Title: Chlamydomonas reinhardtii ASA7 Mitochondrial F1F0 ATP synthase associated 19.5 kDa protein [Q6QAY3]

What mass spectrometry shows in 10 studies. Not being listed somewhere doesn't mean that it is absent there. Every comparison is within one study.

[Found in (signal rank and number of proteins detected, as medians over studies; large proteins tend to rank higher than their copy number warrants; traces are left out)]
  cultured cells: #310 of 1900 (9 studies, middle half 220 to 330)

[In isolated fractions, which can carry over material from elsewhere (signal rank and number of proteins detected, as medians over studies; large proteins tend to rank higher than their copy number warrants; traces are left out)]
  cultured cells, mitochondria: #58 of 600 (1 study)
  chloroplasts, thylakoid membranes: #100 of 380 (1 study)